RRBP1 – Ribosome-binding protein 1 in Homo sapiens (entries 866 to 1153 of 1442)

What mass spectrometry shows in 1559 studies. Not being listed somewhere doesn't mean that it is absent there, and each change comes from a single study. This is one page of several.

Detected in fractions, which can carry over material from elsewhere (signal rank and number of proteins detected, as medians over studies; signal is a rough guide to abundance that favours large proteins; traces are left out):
* lung microvascular endothelial cells, culture medium  #16 of 300 (1 study)
* Huh7 cells, culture medium  #36 of 1400 (1 study)
* KM12L4a cells, culture medium  #52 of 2700 (1 study)
* U2OS cells, mitochondria  #50 of 2100 (1 study)
* fibroblasts, mitochondria  #54 of 2300 (1 study)
* colorectal cancer cell lines, culture medium  #73 of 4100 (1 study)
* vascular smooth muscle cells, extracellular matrix  #27 of 480 (1 study)
* Caco-2 cells, culture medium  #58 of 2200 (1 study)
* liver, low-speed pellet  #80 of 3600 (1 study)
* engineered vascular tissue, soluble extract  #140 of 8100 (1 study)
* cancer-associated myofibroblasts, culture medium  #50 of 1000 (1 study)
* BJ fibroblasts, protein aggregates  #63 of 1500 (1 study)
* lung cancer cell lines, culture medium  #110 of 4100 (1 study)
* Huh7 cells, polysomes (Homo sapiens with Poliovirus)  #60 of 990 (1 study)
* K562 cells, NP-40-soluble fraction  #140 of 5400 (1 study)
* endothelial cell-pericyte junctions, cell-cell junctions  #50 of 630 (1 study)
* RPE1 cells, DNA-protein cross-links  #100 of 2200 (1 study)
* HEK293 cells, polysome fractions 11-20  #100 of 2300 (1 study)
* Huh7 cells, polysomes  #68 of 990 (1 study)
* Huh7 cells, polysomes (Homo sapiens with Dengue virus)  #65 of 880 (1 study)
* pancreatic stellate cells, culture medium  #100 of 2100 (1 study)
* trophectoderm stem cells, nanovesicles  #100 of 2100 (1 study)
* Huh7 cells, polysomes (Homo sapiens with Zika virus)  #73 of 960 (1 study)
* monocyte-derived macrophages, cell surface  #72 of 890 (1 study)
* MDA-MB-231 cells, membranes  #160 of 4300 (1 study)
* myeloma plasma cells, cell surface  #110 of 2000 (1 study)
* MRC-5 cells, membranes  #110 of 1800 (2 studies, 42 to 170)
* IMR-90 cells, lysosomes  #95 of 1300 (1 study)
* HBEC34-KT cells, culture medium  #200 of 5000 (1 study)
* stomach, ultrafiltrate below 10 kDa  #120 of 1700 (1 study)
* retinal pigment epithelium, mitochondria-enriched fraction  #200 of 4100 (1 study)
* melanoma cells, 80S monosomes  #48 of 250 (1 study)
* placenta, extracellular matrix  #110 of 1100 (1 study)
* foreskin fibroblasts, cytoplasm  #260 of 5900 (1 study)
* myoblasts, membranes  #190 of 3000 (1 study)
* myeloma cell lines, cell surface  #100 of 850 (1 study)
* iPSC-derived cardiac fibroblast matrix, decellularized extracellular matrix  #260 of 5700 (1 study)
* HEK293T cells, microsomes  #280 of 6400 (1 study)
* HFFF-TERT fibroblasts, cell surface  #120 of 1200 (1 study)
* PNT2 cells, membranes  #200 of 3000 (1 study)
* nasal epithelial cells, mucus  #230 of 4000 (1 study)
* virions (Zaire ebolavirus with Homo sapiens)  #210 of 3300 (1 study)
* pancreatic cancer cell lines, cell surface  #220 of 3600 (1 study)
* IMR-90 cells, insoluble fraction  #330 of 7300 (1 study)
* engineered vascular tissue, ECM-enriched extract (guanidine)  #340 of 7800 (1 study)
* IMR-90 cells, culture medium  #64 of 270 (1 study)
* pancreatic cancer stem cells, culture medium  #150 of 1400 (1 study)
* PC-3 cells, extracellular vesicles  #240 of 3600 (1 study)
* melanoma cells, 60S ribosomal subunits  #56 of 200 (1 study)
* MDA-MB-231 cells, culture medium  #210 of 2800 (2 studies, 100 to 320)
* Ewing sarcoma xenograft tumors, plasma membrane (Homo sapiens with Mus musculus)  #170 of 1800 (1 study)
* dermal fibroblasts, extracellular matrix  #160 of 1400 (1 study)
* CD138+ myeloma plasma cells, cell surface  #96 of 510 (1 study)
* bronchial epithelial cells, mucus  #270 of 4000 (1 study)
* pancreatic cancer cells, culture medium  #160 of 1300 (1 study)
* mammary epithelial cells, ribosomes  #130 of 880 (1 study)
* 1411H cells, culture medium  #140 of 990 (1 study)
* MDA-MB-231 cells, perchloric acid-soluble fraction  #100 of 540 (1 study)
* hippocampus, lysis buffer extract  #300 of 4300 (1 study)
* HNSCC cell lines, culture medium  #260 of 3000 (1 study)
* HCT116 cells, nucleus  #260 of 3100 (4 studies, 140 to 570)
* HEK293 cells, Sarkosyl-soluble fraction  #280 of 3300 (1 study)
* pancreatic stellate cells, cell surface  #210 of 1800 (1 study)
* HCT116 cells, cytoplasm  #270 of 3000 (2 studies, 260 to 290)
* HCT116 cells, membranes  #280 of 3100 (2 studies, 240 to 320)
* UL3 cells, acid-soluble proteins  #93 of 340 (1 study)
* A549 cells, early endosomes (Homo sapiens with Influenza A virus)  #440 of 7400 (1 study)
* pancreatic cancer cell lines, culture medium  #280 of 2900 (2 studies, 110 to 450)
* fibroblasts, ribosomes  #100 of 400 (1 study)
* metastatic melanoma tissue, extracellular vesicles  #410 of 6000 (1 study)
* HEK293 cells, polysome fractions 9-10  #290 of 2900 (1 study)
* iPSC-derived astrocytes, culture medium  #300 of 3100 (1 study)
* HUVEC, culture medium  #300 of 3100 (1 study)
* BxPC-3 cells, culture medium  #280 of 2600 (1 study)
* glioblastoma cells, culture medium  #270 of 2300 (2 studies, 220 to 320)
* 3D bone model, culture medium  #280 of 2300 (1 study)
* RPMI 8226 cells, cell surface  #320 of 2900 (2 studies, 260 to 390)
* fibroblasts, mitochondria-enriched membranes  #330 of 3100 (1 study)
* stomach, ultrafiltrate fraction (<10 kDa)  #120 of 410 (1 study)
* LS1034 cells, culture medium  #470 of 5700 (1 study)
* dental pulp stem cells, culture medium  #300 of 2300 (1 study)
* liver, RIPA-soluble fraction  #310 of 2200 (1 study)
* adipocytes, culture medium  #260 of 1600 (1 study)
* bronchoalveolar lavage fluid, depleted of abundant proteins  #270 of 1700 (1 study)
* trophectoderm stem cells, cell surface  #210 of 1000 (1 study)
* NCI-H358 cells in decellularized lung scaffold, extracellular matrix extract (Homo sapiens with Rattus norvegicus)  #360 of 3000 (1 study)
* pancreatic ductal adenocarcinoma cells, secretome  #370 of 3100 (1 study)
* BEAS-2B cells, cytoplasm  #410 of 3800 (1 study)
* MDA-MB-231 cells, nucleus  #450 of 4600 (1 study)
* keratinocytes, integrin adhesion complexes  #260 of 1500 (1 study)
* NCI-H358 tumoroids, extracellular matrix extract  #350 of 2500 (1 study)
* MDA-MB-468 cells, culture medium  #340 of 2400 (1 study)
* H1299 cells, extracellular vesicles  #180 of 640 (1 study)
* T47D cells, mitochondria  #320 of 2100 (1 study)
* adipose-derived mesenchymal stromal cells, culture medium  #440 of 3700 (2 studies, 120 to 750)
* AMO-1 cells, cell surface  #370 of 2600 (3 studies, 370 to 590)
* MCF-7 cells, extracellular vesicles  #330 of 2000 (2 studies, 280 to 380)
* MOLM-13 cells, mitochondria  #340 of 2100 (1 study)
* L363 cells, cell surface  #400 of 3000 (1 study)
* MDS-L cells, nucleus  #360 of 2400 (1 study)
* aortic valve, core matrisome extract  #200 of 740 (1 study)
* spinal microtissues, culture medium  #220 of 830 (1 study)
* H3255 cells, culture medium  #220 of 840 (1 study)
* kidney organoids, cellular fraction  #500 of 4100 (1 study)
* bone marrow mesenchymal stromal cells, culture medium  #340 of 1900 (1 study)
* bone marrow mesenchymal stem cells, culture medium  #230 of 870 (1 study)
* MM.1S cells, cell surface  #430 of 2900 (1 study)
* WI-26 fibroblasts, culture medium  #360 of 2000 (1 study)
* MCF-12F cells, mitochondria  #370 of 2100 (1 study)
* A549 cells, late endosomes (Homo sapiens with Influenza A virus)  #690 of 7200 (1 study)
* U2OS cells, microtubule-enriched residue  #440 of 2800 (1 study)
* MDA-MB-231 cells, mitochondria  #380 of 2100 (1 study)
* liver, RIPA-insoluble fraction  #330 of 1600 (1 study)
* HF-TERT fibroblasts, cell surface (Homo sapiens with human cytomegalovirus)  #360 of 1700 (1 study)
* HEK293 cells, nucleoplasm  #530 of 3700 (2 studies, 500 to 560)
* HEK293 cells, mitochondria  #510 of 3400 (5 studies, 190 to 1000)
* pancreatic cancer cell lines, nucleus  #470 of 2800 (1 study)
* foreskin fibroblasts, nucleus  #590 of 4500 (1 study)
* BEAS-2B cells, nucleus  #530 of 3600 (1 study)
* PANC-1 cells, culture medium  #480 of 2800 (1 study)
* HEK293T cells, mitochondria  #470 of 2700 (1 study)
* Caco-2 cells, extracellular vesicles  #380 of 1700 (1 study)
* kidney organoids, extracellular matrix  #550 of 3500 (1 study)
* HAP1 cells, nucleus  #470 of 2400 (1 study)
* LNCaP cells, extracellular vesicles  #590 of 3800 (1 study)
* KG-1a cells, SMA-resistant membranes  #500 of 2700 (1 study)
* NCCIT cells, membranes  #580 of 3400 (1 study)
* aorta, heparin cation exchange peak  #430 of 1900 (1 study)
* N/TERT keratinocytes, cell surface  #540 of 2800 (1 study)
* mesenchymal stromal cells, extracellular vesicles  #480 of 2200 (1 study)
* HAP1 cells, mitochondria  #540 of 2700 (1 study)
* SH-SY5Y cells, mitochondria  #560 of 3000 (1 study)
* umbilical vein endothelial cells, mitochondria  #560 of 2900 (1 study)
* JEG-3 cells, extracellular vesicles  #420 of 1600 (1 study)
* Jurkat cells, nucleus  #460 of 1900 (1 study)
* Expi293F cells, extracellular vesicles  #570 of 2900 (1 study)
* spinal cord, synaptoneurosomes  #790 of 5500 (1 study)
* retina, RIPA buffer extract  #730 of 4600 (1 study)
* MIA PaCa-2 cells, culture medium  #560 of 2600 (2 studies, 490 to 620)
* JEG-3 cells, extracellular vesicles (Homo sapiens with Zika virus)  #440 of 1600 (1 study)
* HS-5 cells, culture medium  #480 of 1900 (1 study)
* KU812 cells, RNA-binding proteome  #410 of 1400 (1 study)
* HEK293 cells, soluble fraction  #730 of 4300 (1 study)
* HCT116 cells, mitochondria  #600 of 2700 (1 study)
* U2OS cells, nucleus  #640 of 3100 (1 study)
* stem cells from human exfoliated deciduous teeth, culture medium  #530 of 2100 (1 study)
* vascular smooth muscle cells, extracellular vesicles  #720 of 3900 (1 study)
* ARPE-19 cells, late endosomes  #580 of 2400 (1 study)
* brain microvascular endothelial cells, extracellular vesicles  #640 of 2900 (1 study)
* brain white matter, myelin  #830 of 4600 (1 study)
* HCT116 cells, culture medium  #620 of 2400 (2 studies, 580 to 660)
* HT-29 cells, culture medium  #600 of 2200 (1 study)
* 16HBE14o- cells, microvesicles  #800 of 3800 (1 study)
* MEG-01 cells, secretome  #630 of 2300 (1 study)
* cerebral cortex, synaptoneurosomes  #960 of 5400 (1 study)
* MIA PaCa-2 cells, membranes  #630 of 2300 (1 study)
* HEK293F cells, microsomes  #800 of 3500 (1 study)
* Man-13 embryonic stem cells, culture medium  #650 of 2300 (1 study)
* P493-6 cells, membranes  #710 of 2700 (1 study)
* ARPE-19 cells, early endosomes  #700 of 2600 (1 study)
* HEK293T cells, extracellular vesicles  #900 of 4200 (1 study)
* MDA-MB-231 cells, cytosol  #910 of 4200 (1 study)
* angular gyrus, sarkosyl-insoluble fraction  #890 of 4000 (1 study)
* HEK293 cells, chromatin  #960 of 4500 (1 study)
* IMR-90 cells, soluble fraction  #1200 of 7100 (1 study)
* KBM-7 cells, chromatin  #870 of 3200 (1 study)
* HEK293T cells, lysosomes  #800 of 2700 (1 study)
* U2OS cells, chromatin  #950 of 3600 (2 studies, 710 to 1200)
* K562 cells, lysosomes  #970 of 3700 (1 study)
* retina, lysis buffer extract  #1100 of 4400 (1 study)
* iPSC-derived astrocytes, extracellular vesicles (Homo sapiens with JC polyomavirus)  #1000 of 3600 (1 study)
* induced pluripotent stem cells, mitochondria-enriched membranes  #980 of 3300 (1 study)
* rhabdomyosarcoma cells, membranes  #1100 of 4500 (1 study)
* BLaER1 cells, chromatin  #1300 of 4800 (1 study)
* SW480 cells, culture medium  #1400 of 5100 (1 study)
* HEK293F cells, cytoplasm  #1600 of 5700 (1 study)

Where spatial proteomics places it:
* endoplasmic reticulum  MRC-5 cells, HFFF2 cells, HEK293 cells, SGBS adipocytes, iNeurons, CFBE41o- cells, A549 cells

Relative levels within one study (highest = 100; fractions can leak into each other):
* thyroid cancer cells 100, urinary tract cancer cells 62, pleura cancer cell lines 62, central nervous system cancer cell lines 62, down to haematopoietic and lymphoid cancer cell lines 18
* hCMEC/D3 cells crude membranes 100, hCMEC/D3 cells plasma membrane 51, HBMEC/ciB cells crude membranes 45, HBMEC/ciB cells plasma membrane 29
* HCC1569 cells 100, BT-549 cells 55, SK-BR-3 cells 53, HCC1187 cells 40, down to LCC2 cells 28
* MDA-MB-157 cells 100, SUM149PT cells 74, HCC38 cells 70, HCC1143 cells 66, down to T47D cells 43
* induced pluripotent stem cells 100, neural progenitor cells 34, cortical neurons 17
* hepatocytes 100, hepatic stellate cells 36, liver sinusoidal endothelial cells 19, Kupffer cells 13
* foreskin fibroblasts 100, induced pluripotent stem cells 39, embryoid bodies 31
* HT-29 cells 100, induced pluripotent stem cells 99, RKO cells 57
* foreskin fibroblasts 100, embryonic stem cells 44, embryoid bodies 31
* foreskin fibroblasts 100, embryoid bodies 56, embryonic stem cells 48
* EBV B lymphoblastoid cells cell surface 100, SUP-B15 cells cell surface 71, RS4;11 cells cell surface 63, BV-173 cells cell surface 21, down to KOPN-8 cells cell surface 3
* UT-7 cells 100, KG-1a cells 76, Mono-Mac-6 cells 76, OCI-AML3 cells 72, down to RS4;11 cells 15
* RPMI-7951 cells 100, SK-MEL-3 cells 52, SH-4 cells 30, G-361 cells 30, down to SK-MEL-1 cells 13
* TANOUE cells 100, Kasumi-10 cells 74, TALL-104 cells 71, CCRF-HSB-2 cells 70, down to MOLT-14 cells 12
* KYSE-270 cells 100, TT cells 96, SU.86.86 cells 71, COR-L24 cells 11
* foreskin fibroblasts 100, 2102Ep cells 47, embryonic stem cells 36
* fibroblastic foci 100, mature scar 75, lung alveoli 46
* Caco-2 cells membranes 100, SK-BR-3 cells membranes 76, PNT2 cells membranes 22
* HFE cells 100, NUGC cells 95, MKN cells 49
* iPSC-derived endothelial cells 100, HUVEC 63, induced pluripotent stem cells 31
* fractions of trophectoderm stem cells: nanovesicles 100, whole 74, extracellular vesicles 5
* CAL-33 cells 100, SK-N-AS cells 45, HEK293T cells 36, Jurkat cells 15
* RPE1 cells 100, U2OS cells 42, HCT116 cells 33, HEK293T cells 19
* HepG2 cells 100, Huh7 cells 91, SNU-387 cells 71, HuH-6 cells 58, down to PH5CH hepatocytes 25
* NCI-H1975 cells 100, SK-MEL-2 cells 69, LPS141 cells 65, BLM cells 60, down to K562 cells 17
* MM.1S cells extracellular vesicles 100, U266 cells extracellular vesicles 8, H929 cells extracellular vesicles 4
* cancer-associated fibroblasts culture medium 100, colorectal cancer cell lines culture medium 55, pancreatic cancer cell lines culture medium 46, lung cancer cell lines culture medium 45
* Panc 10.05 cells 100, AsPC-1 cells 89, SW1990 cells 87, PANC-1 cells 60, down to MIA PaCa-2 cells 42
* HepG2 cells 100, GAMG cells 85, A549 cells 34, U2OS cells 27, down to Jurkat cells 5
* HepG2 cells 100, Huh7 cells 91, SNU-387 cells 70, Huh-6 cells 58, down to PH5CH cells 24
* NCI-H1975 cells culture medium 100, NCI-H1437 cells culture medium 49, NCI-H23 cells culture medium 46
* pancreatic stellate cells 100, PANC-1 and stellate cell co-culture 26, PANC-1 cells 13
* pancreatic stellate cells 100, PANC-1 and stellate cell co-culture 37, PANC-1 cells 22
* SK-OV-3 cells 100, CaOV3 cells 66, KURAMOCHI cells 61, IGROV1 cells 61, down to A2780 cells 30
* gastric tumor tissue 100, gastric tumor stroma 58, gastric tumor tissue immune cells 29
* BT-549 cells 100, MDA-MB-231 cells 48, MCF10A cells 28
* distal colon 100, proximal colon 82, terminal ileum 50
* fractions of HEK293T cells: microsomes 100, REEP5-positive ER membrane vesicles 44, whole 36
* fractions of HEK293T cells: microsomes 100, SEC61b-positive ER membrane vesicles 60, whole 42

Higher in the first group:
* human 1BR3-hTERT immortalized fibroblasts; 6 Gy irradiation (48 h) vs untreated, in PBRM1 knockout cells: 1.5x (n=2)
* human A549 cells expressing doxycycline-induced V5-tagged proteins; IFNα (500 U/ml, 16 h) vs no IFNα, in V5-EGFP expressing cells: 1.5x (n=3)
* human A549 lung epithelial cells carrying an ISG15-promoter Renilla reporter (AIR cells); IFN-beta deltaS13 10x vs mock: 2x (n=3)
* human A673 Ewing sarcoma cells with doxycycline-inducible EWSR1-FLI1 shRNA; doxycycline-induced EWSR1-FLI1 knockdown vs untreated: 2.1x (n=3)
* human stem cell-derived lung alveolar type II epithelial cells; nsp15 K290A EndoU mutant vs wild-type SARS-CoV-2 (72 h): 1.6x (n=3)
* extracellular vesicles isolated from human amniotic fluid; term vs second trimester gestation: 5.1x (n=6)
* ascending colon biopsies from pediatric patients; ulcerative colitis affected area vs control: 1.9x (n=30)
* primary B cells isolated from human peripheral blood and cultured; EBV infection (7 days) vs uninfected: 1.7x (n=3)
* primary B cells isolated from human peripheral blood and cultured; EBV infection (14 days) vs uninfected: 3x (n=3)
* primary B cells isolated from human peripheral blood and cultured; EBV infection (28 days) vs uninfected: 3.3x (n=3)
* chromatin fraction of human BLaER1 cells; ML-792 (SUMOi) vs DMSO, 24 h after induction: 1.5x (n=3)
* surgically resected breast tissue from patients with triple-negative breast cancer; triple-negative breast tumor vs matched adjacent non-tumor tissue: 1.8x (n=9)
* human BT-549 breast cancer cells vs human MCF-10A breast epithelial cells; BT-549 triple-negative breast cancer cells vs non-tumorigenic MCF-10A cells: 3.7x (n=9)
* human BxPC-3 pancreatic ductal adenocarcinoma cells; RS-35d (20 µM, 24 h) vs DMSO vehicle: 1.8x (n=3)
* engineered cardiac microtissues from human embryonic stem cell-derived cardiomyocytes and fibroblasts; hESC-macrophage engraftment vs no macrophages, day 3: 1.6x (n=7)
* engineered cardiac microtissues from human embryonic stem cell-derived cardiomyocytes and fibroblasts; hESC-macrophage engraftment vs no macrophages, day 14: 1.9x (n=9)
* human CHLA-10 Ewing sarcoma cells with doxycycline-inducible EWSR1-FLI1 shRNA; doxycycline-induced EWSR1-FLI1 knockdown vs untreated: 2x (n=3)
* conditioned basal media from primary human coronary artery smooth muscle cells; wild-type anastellin (30 µM, 24 h) vs untreated: 3.1x (n=3)
* cultured human cells; STM METTL3 inhibitor vs DMSO: 1.4x (n=4)
* extracellular matrix purified from cultured human dermal fibroblasts with inducible shRNA, treated with sorbitol; doxycycline-induced anti-PRSS35 shRNA vs anti-PRSS35 shRNA without doxycycline (DMSO): 1.6x (n=3)
* conditioned medium of human DiFi colorectal cancer cells; 3D bioreactor vs 2D plate culture, exomeres: 8.4x (n=3)
* conditioned medium of human DiFi colorectal cancer cells; 3D bioreactor vs 2D plate culture, supermeres: 3.5x (n=3)
* pan-cytokeratin-positive keratinocytes laser-microdissected from FFPE skin biopsies of people; DRESS vs healthy skin: 1.7x (n=5)
* pan-cytokeratin-positive keratinocytes laser-microdissected from FFPE skin biopsies of people; toxic epidermal necrolysis vs healthy skin: 2.3x (n=5)
* human EW-22 Ewing sarcoma cells with doxycycline-inducible EWSR1-FLI1 shRNA; doxycycline-induced EWSR1-FLI1 knockdown vs untreated: 1.6x (n=3)
* patient-derived GNS166 glioma stem cells cultured as adherent neural stem cell cultures; 5 µM FRB44 vs untreated: 2x (n=4)
* patient-derived GNS166 glioma stem cells cultured as adherent neural stem cell cultures; 5 µM FRB56 vs untreated: 1.8x (n=4)
* human GSC456 glioblastoma stem cells; YRDC knockdown vs control knockdown, both in high threonine medium: 1.3x (n=4)
* human HAP1 cells; USP18 knockout vs wild type, both treated with IFN: 1.7x (n=3)
* human HAP1 cells; IFNα2a vs untreated, in USP18 knockout: 1.8x (n=3)
* human HCT116 colorectal cancer cells; CSC-enriched spheroids in serum-free 3D culture vs adherent parental cells in serum-containing medium: 1.5x (n=3)
* human induced pluripotent stem cells undergoing hepatogenic differentiation; day 12 of hepatogenic differentiation vs day 0 undifferentiated: 2.2x (n=4)
* human induced pluripotent stem cells undergoing hepatogenic differentiation; day 12 of HC3X differentiation vs day 0 undifferentiated: 2.2x (n=4)
* human induced pluripotent stem cells undergoing hepatogenic differentiation; day 20 of HC3X differentiation vs day 0 undifferentiated: 1.8x (n=4)
* immature hepatocytes (day 16 of differentiation) derived from human embryonic stem cells; HNF4A DNA-binding domain deletion vs wild type, at day 16: 1.6x (n=4)
* 3D spheroids of primary human hepatocytes; serum-free substitute vs fetal bovine serum at seeding, 2 weeks culture: 1.5x (n=4)
* human HL-60 acute myeloid leukemia cells; venetoclax-azacitidine resistant subline vs parental: 2.2x (n=4)
* human HT29 colorectal cancer cells; PHD2 and GSTP1 double knockout vs control: 1.8x (n=3)
* human HT-29 colorectal adenocarcinoma cells; 25 µM mitragynine (24 h) vs DMSO vehicle: 3.8x (n=5)
* human HT-29 colorectal adenocarcinoma cells; 50 µM mitragynine (24 h) vs DMSO vehicle: 11x (n=5)
* induced hepatocytes differentiated from human iPSCs in culture vs human induced pluripotent stem cells; induced hepatocytes vs iPSCs, both control: 2.4x (n=5)
* infrarenal abdominal aorta tissue from human adults; aneurysm tissue without thrombus vs control aorta: 2.4x (n=5)
* laser-microdissected inner epidermis (excluding stratum corneum) of human skin biopsies; lesional vs non-lesional skin of psoriasis patients: 1.8x (n=8)
* laser-microdissected inner epidermis (excluding stratum corneum) of human skin biopsies; lesional psoriasis skin vs healthy control skin: 1.8x (n=8)
* human iPSC-derived endothelial cells vs human induced pluripotent stem cells; iPSC-derived endothelial cells (day 21) vs undifferentiated iPSCs: 3.2x (n=3)
* human induced pluripotent stem cells differentiated into keratinocytes in culture; day 17 of differentiation vs day 0: 2.1x (n=5)
* human NGN3-inducible iPSC-derived neurons (NGN3m line) differentiated in culture; day 3 vs day 0 of doxycycline-induced NGN3 differentiation: 1.7x (n=3)
* human Ff-I01 iPSCs differentiated into hepatocyte-like cells in 2D culture; day 4 of differentiation vs day 0 iPSCs: 3x (n=2)
* human Ff-I01 iPSCs differentiated into hepatocyte-like cells in 2D culture; day 7 of differentiation vs day 0 iPSCs: 2.5x (n=3)
* human Ff-I01 iPSCs differentiated into hepatocyte-like cells in 2D culture; day 9 of differentiation vs day 0 iPSCs: 2.7x (n=3)
* human Ff-I01 iPSCs differentiated into hepatocyte-like cells in 2D culture; day 11 of differentiation vs day 0 iPSCs: 3x (n=3); this study has 3 more such comparisons
* left ventricular myocardium of human hearts; HFrEF without right ventricular dysfunction vs non-failing donor hearts: 3.5x (n=10)
* fresh-frozen tumour tissue from patients with liver or bile duct cancers; hepatocellular carcinoma vs intrahepatic cholangiocarcinoma on normal liver: 3.2x (n=6)
* human LNCaP cells grown in charcoal-stripped serum medium; 10 nM R1881 vs ethanol vehicle: 2.7x (n=3)
* lung tissue biopsies from adult patients; idiopathic pulmonary fibrosis vs control: 1.7x (n=11)
* surgically resected lung tissue from lung adenocarcinoma patients; lung adenocarcinoma vs matched adjacent normal lung: 2.5x (n=22)
* monocyte-derived myeloid cells from healthy human blood donors vs monocytes from healthy human blood donors; M1 macrophages vs monocytes: 2.3x (n=3)
* monocyte-derived myeloid cells from healthy human blood donors vs monocytes from healthy human blood donors; M2 macrophages vs monocytes: 2x (n=3)
* human MCF10A cells; TGF-β1 (10 days) vs untreated: 2.3x (n=2)
* human MCF-7 breast cancer cells; FGF2 (24 h) vs control: 1.9x (n=3)
* human MCF-7 breast cancer cells; FGF4 (24 h) vs control: 1.7x (n=3)
* human MDA-MB-231 breast cancer cells; palbociclib (7 days) vs DMSO, in serum-containing medium: 1.6x (n=2)
* human MDA-MB-231 breast cancer cells; palbociclib (7 days) vs DMSO, serum-free medium for the last 24 h: 1.6x (n=3)
* serum-free culture medium of human MDA-MB-231 breast cancer cells; palbociclib (7 days) vs DMSO: 2.1x (n=3)
* human MDA-MB-231 breast cancer cells vs human MCF-10A breast epithelial cells; MDA-MB-231 triple-negative breast cancer cells vs non-tumorigenic MCF-10A cells: 1.7x (n=9)
* human MHH-ES-1 Ewing sarcoma cells with doxycycline-inducible EWSR1-FLI1 shRNA; doxycycline-induced EWSR1-FLI1 knockdown vs untreated: 1.7x (n=3)
* monocyte-derived myeloid cells from healthy human blood donors; CAF-induced MDSC vs immature dendritic cells: 2.1x (n=3)
* human pancreatic ductal adenocarcinoma cells; JWJ-01-306 (5 days) vs DMSO: 1.5x (n=3)
* pancreatic cells differentiated in vitro from human embryonic stem cell line HUES8; day 59 duct-like organoids vs day 13 pancreatic progenitors: 1.3x (n=3)
* human PC3 prostate cancer cells vs human RWPE-1 benign prostate epithelial cells; PC3 prostate cancer cells vs benign RWPE-1 cells, both in MEM: 2.2x (n=3)
* prostate tissue from men after radical prostatectomy; prostate cancer (all five grades pooled) vs benign prostatic hyperplasia: 1.6x (n=5)
* human SEM B-cell acute lymphoblastic leukemia cells carrying an auxin-inducible degron on CTCF; CTCF degradation by IAA (24 h) vs untreated: 1.5x (n=3)